**Drosophila melanogaster RpS25 Small ribosomal subunit protein eS25**

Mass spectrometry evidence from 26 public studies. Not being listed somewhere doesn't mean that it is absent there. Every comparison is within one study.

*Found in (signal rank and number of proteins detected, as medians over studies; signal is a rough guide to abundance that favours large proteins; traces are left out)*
• embryo — no. 94 of 1600 (1 study)
• prepupa — no. 210 of 6900 (1 study)
• testis — no. 200 of 5700 (1 study)
• male accessory gland — no. 100 of 1500 (1 study)
• whole body — no. 180 of 3100 (3 studies, 12 to 510)
• larva — no. 290 of 5100 (2 studies, 88 to 480)
• S2 cells — no. 170 of 1400 (1 study)
• S2 cells (Drosophila melanogaster with Cricket paralysis virus) — no. 170 of 1400 (1 study)
• head — no. 420 of 4600 (4 studies, 180 to 1100)
• female reproductive tract — no. 420 of 1700 (1 study)
• flight muscle — no. 490 of 2200 (1 study)
• S2R+ cells — no. 710 of 4200 (1 study)
• trachea — no. 340 of 700 (1 study)
• preblastoderm embryo extract — no. 650 of 2500 (1 study)
• midgut — no. 740 of 1400 (2 studies, 700 to 780)

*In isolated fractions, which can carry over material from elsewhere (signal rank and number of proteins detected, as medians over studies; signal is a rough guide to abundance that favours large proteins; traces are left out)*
• embryo, nucleus — no. 9 of 3600 (1 study)
• L2-4 cells, soluble nuclear extract — no. 10 of 3800 (1 study)
• L2-4 cells, membranes — no. 26 of 3900 (1 study)
• L2-4 cells, chromatin — no. 29 of 3400 (1 study)
• L2-4 cells, cytoplasm — no. 29 of 3300 (1 study)
• L2-4 cells, final pellet — no. 73 of 3300 (1 study)
• S2 cells, lipid droplets — no. 180 of 4100 (1 study)
• embryo, nuclear matrix — no. 150 of 1300 (1 study)
• Kc167 cells, nucleus — no. 280 of 3600 (1 study)
• brain, mitochondria — no. 340 of 2000 (1 study)

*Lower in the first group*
• P. entomophila infection (16 h) vs uninfected — dissected guts of adult female Drosophila melanogaster — 1.8x (n=5)

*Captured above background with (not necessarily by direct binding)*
• GFP-Aub pull-down vs GFP alone — anti-GFP pull-downs from 0-2 h Drosophila melanogaster embryos expressing cytoplasmic GFP — 2.8x (n=4)
• GFP-Aub pull-down in oskar mutant embryos vs GFP alone — anti-GFP pull-downs from 0-2 h Drosophila melanogaster embryos expressing cytoplasmic GFP — 3.9x (n=4)

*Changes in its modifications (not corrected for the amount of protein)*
• K65 SUMOylation (diGly remnant on lysine) (P48588): 6xHis-SUMO-TR pull-down vs wild-type control pull-down — ovaries of adult Drosophila melanogaster, Ni-affinity purified and K-GG enriched — quantified only in His-SUMO (n=3)
• K97 SUMOylation (diGly remnant on lysine) (P48588): 6xHis-SUMO-TR pull-down vs wild-type control pull-down — ovaries of adult Drosophila melanogaster, Ni-affinity purified and K-GG enriched — quantified only in His-SUMO (n=3)